5571747 (Inosine-5'-monophosphate dehydrogenase) in Aedes aegypti

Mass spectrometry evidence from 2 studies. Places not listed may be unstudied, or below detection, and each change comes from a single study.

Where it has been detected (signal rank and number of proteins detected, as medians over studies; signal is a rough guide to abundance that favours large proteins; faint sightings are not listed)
- Aag-2 cells: rank 200 of 1400 (1 study)
- Aag-2 cells (Aedes aegypti with Chikungunya virus): rank 250 of 1300 (1 study)
- larva: rank 550 of 860 (1 study)